# DKFZp686G11190 (Uncharacterized protein DKFZp686G11190) in Homo sapiens

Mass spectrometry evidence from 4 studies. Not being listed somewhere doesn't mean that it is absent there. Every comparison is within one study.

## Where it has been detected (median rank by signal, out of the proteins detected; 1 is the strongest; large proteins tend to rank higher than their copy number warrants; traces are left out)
• breast | no. 2000 of 7300 (1 study)
• meninges | no. 1500 of 2400 (1 study)
• colon mucosa | no. 1800 of 3000 (1 study)

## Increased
• severe vs mild COVID-19, in extracellular vesicles isolated from human blood plasma: 1.6x (n=8)

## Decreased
• triple-negative breast tumor vs matched adjacent non-tumor tissue, in surgically resected breast tissue from patients with triple-negative breast cancer: 4.3x (n=9)
• colorectal adenocarcinoma vs matched benign colonic mucosa, in colorectal adenocarcinoma tissue of colorectal cancer patients vs colonic mucosa of colorectal cancer patients: 1.9x (n=15)